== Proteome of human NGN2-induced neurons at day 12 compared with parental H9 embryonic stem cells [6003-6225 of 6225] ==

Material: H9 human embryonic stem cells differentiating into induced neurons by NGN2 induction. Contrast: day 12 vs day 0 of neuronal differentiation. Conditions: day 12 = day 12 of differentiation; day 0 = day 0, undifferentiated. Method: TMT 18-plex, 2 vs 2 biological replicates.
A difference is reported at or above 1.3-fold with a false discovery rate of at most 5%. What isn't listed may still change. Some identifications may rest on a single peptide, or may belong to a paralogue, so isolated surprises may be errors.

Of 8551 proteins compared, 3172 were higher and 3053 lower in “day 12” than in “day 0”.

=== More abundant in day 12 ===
TRAPPC10 (Trafficking protein particle complex subunit 10): 1.4×, 2/2 agree; MZT2B (Mitotic-spindle organizing protein 2B): 1.4×, 2/2 agree; WIPF2 (WAS/WASL-interacting protein family member 2): 1.4×, 2/2 agree; EEFSEC (Selenocysteine-specific elongation factor): 1.4×, 2/2 agree; SEC16A (Protein transport protein Sec16A): 1.4×, 2/2 agree; ZNF384 (Zinc finger protein 384): 1.4×, 2/2 agree; STX8 (Syntaxin-8): 1.4×, 2/2 agree; SLC39A7 (Zinc transporter SLC39A7): 1.4×, 2/2 agree; ABHD12 (Lysophosphatidylserine lipase ABHD12): 1.4×, 2/2 agree; COG3 (Conserved oligomeric Golgi complex subunit 3): 1.4×, 2/2 agree; H3-4 (Histone H3.1t): 1.4×, 2/2 agree; CCDC117 (Coiled-coil domain-containing protein 117): 1.4×, 2/2 agree; STYXL2 (Serine/threonine/tyrosine-interacting-like protein 2): 1.4×, 2/2 agree; TMEM70 (Transmembrane protein 70, mitochondrial): 1.4×, 2/2 agree; RASSF2 (Ras association domain-containing protein 2): 1.4×, 2/2 agree; BTF3L4 (Transcription factor BTF3 homolog 4): 1.4×, 2/2 agree; PLPBP (Pyridoxal phosphate homeostasis protein): 1.4×, 2/2 agree; PAFAH1B3 (Platelet-activating factor acetylhydrolase IB subunit alpha1): 1.4×, 2/2 agree; PURB (Transcriptional regulator protein Pur-beta): 1.4×, 2/2 agree; PAAF1 (Proteasomal ATPase-associated factor 1): 1.4×, 2/2 agree; TRUB1 (Pseudouridylate synthase TRUB1): 1.4×, 2/2 agree; IFTAP (Intraflagellar transport-associated protein): 1.4×, 2/2 agree; KRIT1 (Krev interaction trapped protein 1): 1.4×, 2/2 agree; IFI16 (Gamma-interferon-inducible protein 16): 1.4×, 2/2 agree; MACF1 (Microtubule-actin cross-linking factor 1, isoforms 1/2/3/4/5): 1.4×, 2/2 agree.
GFOD2 (Glucose-fructose oxidoreductase domain-containing protein 2): 1.4×, 2/2 agree; PGS1 (CDP-diacylglycerol--glycerol-3-phosphate 3-phosphatidyltransferase, mitochondrial): 1.4×, 2/2 agree; PBX3 (Pre-B-cell leukemia transcription factor 3): 1.4×, 2/2 agree; ACP1 (Low molecular weight phosphotyrosine protein phosphatase): 1.4×, 2/2 agree; PAK2 (Serine/threonine-protein kinase PAK 2): 1.3×, 2/2 agree; NCBP3 (Nuclear cap-binding protein subunit 3): 1.3×, 2/2 agree; MCTS1 (Malignant T-cell-amplified sequence 1): 1.3×, 2/2 agree; PDCD5 (Programmed cell death protein 5): 1.3×, 2/2 agree; LSM3 (U6 snRNA-associated Sm-like protein LSm3): 1.3×, 2/2 agree; RANBP9 (Ran-binding protein 9): 1.3×, 2/2 agree; ZFYVE19 (Abscission/NoCut checkpoint regulator): 1.3×, 2/2 agree; CCDC8 (Coiled-coil domain-containing protein 8): 1.3×, 2/2 agree; APTX (Aprataxin): 1.3×, 2/2 agree; ZKSCAN4 (Zinc finger protein with KRAB and SCAN domains 4): 1.3×, 2/2 agree; EPN2 (Epsin-2): 1.3×, 2/2 agree; DNAJC9 (DnaJ homolog subfamily C member 9): 1.3×, 2/2 agree; CFAP36 (Cilia- and flagella-associated protein 36): 1.3×, 2/2 agree; RAP2B (Ras-related protein Rap-2b): 1.3×, 2/2 agree; STRN3 (Striatin-3): 1.3×, 2/2 agree; CLCC1 (Chloride channel CLIC-like protein 1): 1.3×, 2/2 agree; PPP1R14B (Protein phosphatase 1 regulatory subunit 14B): 1.3×, 2/2 agree; TRIM26 (Tripartite motif-containing protein 26): 1.3×, 2/2 agree; SAP130 (Histone deacetylase complex subunit SAP130): 1.3×, 2/2 agree; CUL3 (Cullin-3): 1.3×, 2/2 agree; SYK (Tyrosine-protein kinase SYK): 1.3×, 2/2 agree.
TMEM259 (Membralin): 1.3×, 2/2 agree; VPS26A (Vacuolar protein sorting-associated protein 26A): 1.3×, 2/2 agree; JMJD6 (Bifunctional arginine demethylase and lysyl-hydroxylase JMJD6): 1.3×, 2/2 agree; LIN9 (Protein lin-9 homolog): 1.3×, 2/2 agree; IPP (Actin-binding protein IPP): 1.3×, 2/2 agree; PCDHA8 (Protocadherin alpha-8): 1.3×, 2/2 agree; PITRM1 (Presequence protease, mitochondrial): 1.3×, 2/2 agree; CALU (Calumenin): 1.3×, 2/2 agree; BLOC1S6 (Biogenesis of lysosome-related organelles complex 1 subunit 6): 1.3×, 2/2 agree; MED23 (Mediator of RNA polymerase II transcription subunit 23): 1.3×, 2/2 agree; ZDBF2 (DBF4-type zinc finger-containing protein 2): 1.3×, 2/2 agree; TP53I13 (Tumor protein p53-inducible protein 13): 1.3×, 2/2 agree; EXOC7 (Exocyst complex component 7): 1.3×, 2/2 agree; ARID1B (AT-rich interactive domain-containing protein 1B): 1.3×, 2/2 agree; FNIP1 (Folliculin-interacting protein 1): 1.3×, 2/2 agree; MYL6B (Myosin light chain 6B): 1.3×, 2/2 agree; COG1 (Conserved oligomeric Golgi complex subunit 1): 1.3×, 2/2 agree; NBAS (NBAS subunit of NRZ tethering complex): 1.3×, 2/2 agree; COX5B (Cytochrome c oxidase subunit 5B, mitochondrial): 1.3×, 2/2 agree; FKBP5 (Peptidyl-prolyl cis-trans isomerase FKBP5): 1.3×, 2/2 agree; DROSHA (Ribonuclease 3): 1.3×, 2/2 agree; DENND1A (DENN domain-containing protein 1A): 1.3×, 2/2 agree; GCA (Grancalcin): 1.3×, 2/2 agree; ZNF778 (Zinc finger protein 778): 1.3×, 2/2 agree; NDUFS3 (NADH dehydrogenase [ubiquinone] iron-sulfur protein 3, mitochondrial): 1.3×, 2/2 agree.
MTMR1 (Phosphatidylinositol-3-phosphate phosphatase MTMR1): 1.3×, 2/2 agree; ZFYVE9 (Zinc finger FYVE domain-containing protein 9): 1.3×, 2/2 agree; PAK3 (Serine/threonine-protein kinase PAK 3): 1.3×, 2/2 agree; RPA1 (Replication protein A 70 kDa DNA-binding subunit): 1.3×, 2/2 agree; GHITM (Growth hormone-inducible transmembrane protein): 1.3×, 2/2 agree; RCOR2 (REST corepressor 2): 1.3×, 2/2 agree; S100A11 (Protein S100-A11): 1.3×, 2/2 agree; CRTC2 (CREB-regulated transcription coactivator 2): 1.3×, 2/2 agree; PLEKHM1 (Pleckstrin homology domain-containing family M member 1): 1.3×, 2/2 agree; CCNQ (Cyclin-Q): 1.3×, 2/2 agree; NSMCE3 (Non-structural maintenance of chromosomes element 3 homolog): 1.3×, 2/2 agree; RABIF (Guanine nucleotide exchange factor MSS4): 1.3×, 2/2 agree; APEX1 (DNA repair nuclease/redox regulator APEX1): 1.3×, 2/2 agree; ASMTL (Probable bifunctional dTTP/UTP pyrophosphatase/methyltransferase protein): 1.3×, 2/2 agree; MYDGF (Myeloid-derived growth factor): 1.3×, 2/2 agree; H1-2 (Histone H1.2): 1.3×, 2/2 agree; COL5A3 (Collagen alpha-3(V) chain): 1.3×, 2/2 agree; MPST (3-mercaptopyruvate sulfurtransferase): 1.3×, 2/2 agree; SRC (Proto-oncogene tyrosine-protein kinase Src): 1.3×, 2/2 agree; UNC119 (Protein unc-119 homolog A): 1.3×, 2/2 agree; ING4 (Inhibitor of growth protein 4): 1.3×, 2/2 agree; CRAMP1 (Protein cramped-like): 1.3×, 2/2 agree; LAMTOR1 (Ragulator complex protein LAMTOR1): 1.3×, 2/2 agree; PPP2R5E (Serine/threonine-protein phosphatase 2A 56 kDa regulatory subunit epsilon isoform): 1.3×, 2/2 agree; BRAF (Serine/threonine-protein kinase B-raf): 1.3×, 2/2 agree.
ZNF777 (Zinc finger protein 777): 1.3×, 2/2 agree; ALG12 (Dol-P-Man:Man(7)GlcNAc(2)-PP-Dol alpha-1,6-mannosyltransferase): 1.3×, 2/2 agree; BAP1 (Ubiquitin carboxyl-terminal hydrolase BAP1): 1.3×, 2/2 agree; TRAPPC4 (Trafficking protein particle complex subunit 4): 1.3×, 2/2 agree; RCBTB2 (RCC1 and BTB domain-containing protein 2): 1.3×, 2/2 agree; PEF1 (Peflin): 1.3×, 2/2 agree; PLEKHH3 (Pleckstrin homology domain-containing family H member 3): 1.3×, 2/2 agree; FANCB (Fanconi anemia group B protein): 1.3×, 2/2 agree; NDUFA5 (NADH dehydrogenase [ubiquinone] 1 alpha subcomplex subunit 5): 1.3×, 2/2 agree; CHST12 (Carbohydrate sulfotransferase 12): 1.3×, 2/2 agree; SGF29 (SAGA-associated factor 29): 1.3×, 2/2 agree; CAMSAP2 (Calmodulin-regulated spectrin-associated protein 2): 1.3×, 2/2 agree; ATAD1 (Outer mitochondrial transmembrane helix translocase): 1.3×, 2/2 agree; ARHGEF6 (Rho guanine nucleotide exchange factor 6): 1.3×, 2/2 agree; CZIB (CXXC motif containing zinc binding protein): 1.3×, 2/2 agree; SETD1B (Histone-lysine N-methyltransferase SETD1B): 1.3×, 2/2 agree; ZYG11B (Protein zyg-11 homolog B): 1.3×, 2/2 agree; LIMK1 (LIM domain kinase 1): 1.3×, 2/2 agree; ATP2B4 (Plasma membrane calcium-transporting ATPase 4): 1.3×, 2/2 agree; UQCR10 (Cytochrome b-c1 complex subunit 9): 1.3×, 2/2 agree; FAM120C (Constitutive coactivator of PPAR-gamma-like protein 2): 1.3×, 2/2 agree; PARK7 (Parkinson disease protein 7): 1.3×, 2/2 agree; KDM4A (Lysine-specific demethylase 4A): 1.3×, 2/2 agree; KCTD1 (Isoform of Q719H9, BTB/POZ domain-containing protein KCTD1): 1.3×, 2/2 agree; SLC25A33 (Solute carrier family 25 member 33): 1.3×, 2/2 agree.
MIEF1 (Mitochondrial dynamics protein MIEF1): 1.3×, 2/2 agree; FUBP1 (Far upstream element-binding protein 1): 1.3×, 2/2 agree; CASP9 (Caspase-9): 1.3×, 2/2 agree; NFKBIA (NF-kappa-B inhibitor alpha): 1.3×, 2/2 agree; PNPLA4 (Patatin-like phospholipase domain-containing protein 4): 1.3×, 2/2 agree; DERL1 (Derlin-1): 1.3×, 2/2 agree; DPY19L1 (Protein C-mannosyl-transferase DPY19L1): 1.3×, 2/2 agree; ARPC5 (Actin-related protein 2/3 complex subunit 5): 1.3×, 2/2 agree; SMTNL2 (Smoothelin-like protein 2): 1.3×, 2/2 agree; ARMC5 (Armadillo repeat-containing protein 5): 1.3×, 2/2 agree; HINT1 (Adenosine 5'-monophosphoramidase HINT1): 1.3×, 2/2 agree; MAP4 (Microtubule-associated protein 4): 1.3×, 2/2 agree; LSM8 (U6 snRNA-associated Sm-like protein LSm8): 1.3×, 2/2 agree; PPP2R3B (Serine/threonine-protein phosphatase 2A regulatory subunit B'' subunit beta): 1.3×, 2/2 agree; PCNX3 (Pecanex-like protein 3): 1.3×, 2/2 agree; RCCD1 (RCC1 domain-containing protein 1): 1.3×, 2/2 agree; GPAT4 (Glycerol-3-phosphate acyltransferase 4): 1.3×, 2/2 agree; MOB4 (MOB-like protein phocein): 1.3×, 2/2 agree; EIF4ENIF1 (Eukaryotic translation initiation factor 4E transporter): 1.3×, 2/2 agree; PCCB (Propionyl-CoA carboxylase beta chain, mitochondrial): 1.3×, 2/2 agree; ASTN1 (Astrotactin-1): 1.3×, 2/2 agree; MLEC (Malectin): 1.3×, 2/2 agree; SLC38A7 (Sodium-coupled neutral amino acid transporter 7): 1.3×, 2/2 agree; CASP7 (Caspase-7): 1.3×, 2/2 agree; WASHC2C (WASH complex subunit 2C): 1.3×, 2/2 agree.
WASL (Actin nucleation-promoting factor WASL): 1.3×, 2/2 agree; BIRC2 (Baculoviral IAP repeat-containing protein 2): 1.3×, 2/2 agree; DYM (Dymeclin): 1.3×, 2/2 agree; RAD21 (Double-strand-break repair protein rad21 homolog): 1.3×, 2/2 agree; FBXL3 (F-box/LRR-repeat protein 3): 1.3×, 2/2 agree; RNASEH2A (Ribonuclease H2 subunit A): 1.3×, 2/2 agree; RTRAF (RNA transcription, translation and transport factor protein): 1.3×, 2/2 agree; INTS15 (Integrator complex subunit 15): 1.3×, 2/2 agree; RNGTT (mRNA-capping enzyme): 1.3×, 2/2 agree; STRN4 (Striatin-4): 1.3×, 2/2 agree; PAFAH1B2 (Platelet-activating factor acetylhydrolase IB subunit alpha2): 1.3×, 2/2 agree; OSBPL2 (Oxysterol-binding protein-related protein 2): 1.3×, 2/2 agree; UBE2H (Ubiquitin-conjugating enzyme E2 H): 1.3×, 2/2 agree; LRRC40 (Leucine-rich repeat-containing protein 40): 1.3×, 2/2 agree; SPIN1 (Spindlin-1): 1.3×, 2/2 agree; ABCC4 (ATP-binding cassette sub-family C member 4): 1.3×, 2/2 agree; H2BC15 (Histone H2B type 1-N): 1.3×, 2/2 agree; TPT1 (Translationally-controlled tumor protein): 1.3×, 2/2 agree; KLHDC8B (Kelch domain-containing protein 8B): 1.3×, 2/2 agree; TADA3 (Transcriptional adapter 3): 1.3×, 2/2 agree; RPS27A (Ubiquitin-ribosomal protein eS31 fusion protein): 1.3×, 2/2 agree.

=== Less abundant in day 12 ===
UBE2D3 (Ubiquitin-conjugating enzyme E2 D3): 1.3×, 2/2 agree; DAP3 (Small ribosomal subunit protein mS29): 1.3×, 2/2 agree; CLK1 (Dual specificity protein kinase CLK1): 1.3×, 2/2 agree; PPIL2 (RING-type E3 ubiquitin-protein ligase PPIL2): 1.3×, 2/2 agree; MANBA (Beta-mannosidase): 1.3×, 2/2 agree; LTA4H (Leukotriene A-4 hydrolase): 1.3×, 2/2 agree; CCDC25 (Coiled-coil domain-containing protein 25): 1.3×, 2/2 agree; MTAP (S-methyl-5'-thioadenosine phosphorylase): 1.3×, 2/2 agree; ADAM15 (Disintegrin and metalloproteinase domain-containing protein 15): 1.3×, 2/2 agree; SRPRA (Signal recognition particle receptor subunit alpha): 1.3×, 2/2 agree; NAPRT (Nicotinate phosphoribosyltransferase): 1.3×, 2/2 agree; RPP38 (Ribonuclease P protein subunit p38): 1.3×, 2/2 agree; CCT4 (T-complex protein 1 subunit delta): 1.3×, 2/2 agree; EPHA10 (Ephrin type-A receptor 10): 1.3×, 2/2 agree; BTRC (F-box/WD repeat-containing protein 1A): 1.3×, 2/2 agree; C1orf198 (Uncharacterized protein C1orf198): 1.3×, 2/2 agree; AHSA1 (Activator of 90 kDa heat shock protein ATPase homolog 1): 1.3×, 2/2 agree; SPTLC1 (Serine palmitoyltransferase 1): 1.3×, 2/2 agree; PPP2R3A (Serine/threonine-protein phosphatase 2A regulatory subunit B'' subunit alpha): 1.3×, 2/2 agree; ULK4 (Serine/threonine-protein kinase ULK4): 1.3×, 2/2 agree; MTA1 (Metastasis-associated protein MTA1): 1.3×, 2/2 agree; CDC26 (Anaphase-promoting complex subunit CDC26): 1.3×, 2/2 agree.
RLIG1 (RNA ligase 1): 1.3×, 2/2 agree; SPATC1L (Speriolin-like protein): 1.3×, 2/2 agree; ALKBH3 (Alpha-ketoglutarate-dependent dioxygenase alkB homolog 3): 1.3×, 2/2 agree; SRP9 (Signal recognition particle 9 kDa protein): 1.3×, 2/2 agree; KIF16B (Kinesin-like protein KIF16B): 1.3×, 2/2 agree; SHMT2 (Serine hydroxymethyltransferase, mitochondrial): 1.3×, 2/2 agree; TIMM29 (Mitochondrial import inner membrane translocase subunit Tim29): 1.3×, 2/2 agree; MED12L (Mediator of RNA polymerase II transcription subunit 12-like protein): 1.3×, 2/2 agree; DCUN1D4 (DCN1-like protein 4): 1.3×, 2/2 agree; GOLGA5 (Golgin subfamily A member 5): 1.3×, 2/2 agree; SCAF1 (Splicing factor, arginine/serine-rich 19): 1.3×, 2/2 agree; ARL5B (ADP-ribosylation factor-like protein 5B): 1.3×, 2/2 agree; GPN1 (GPN-loop GTPase 1): 1.3×, 2/2 agree; MLLT10 (Protein AF-10): 1.3×, 2/2 agree; GATB (Glutamyl-tRNA(Gln) amidotransferase subunit B, mitochondrial): 1.3×, 2/2 agree; BTD (Biotinidase): 1.3×, 2/2 agree; FAM193A (Isoform of P78312, Protein FAM193A): 1.3×, 2/2 agree; RPRD1A (Regulation of nuclear pre-mRNA domain-containing protein 1A): 1.3×, 2/2 agree; FLAD1 (FAD synthase): 1.3×, 2/2 agree; URM1 (Ubiquitin-related modifier 1): 1.3×, 2/2 agree; RDH14 (Retinol dehydrogenase 14): 1.3×, 2/2 agree; CCDC43 (Coiled-coil domain-containing protein 43): 1.3×, 2/2 agree.
THG1L (Probable tRNA(His) guanylyltransferase): 1.3×, 2/2 agree; WDR45 (WD repeat domain phosphoinositide-interacting protein 4): 1.3×, 2/2 agree; EMC10 (ER membrane protein complex subunit 10): 1.3×, 2/2 agree; PHKG2 (Phosphorylase b kinase gamma catalytic chain, liver/testis isoform): 1.3×, 2/2 agree; TRMU (Mitochondrial tRNA-specific 2-thiouridylase 1): 1.3×, 2/2 agree; EFR3A (Protein EFR3 homolog A): 1.3×, 2/2 agree; PRDX6 (Peroxiredoxin-6): 1.3×, 2/2 agree; H2AZ1 (Histone H2A.Z): 1.3×, 2/2 agree.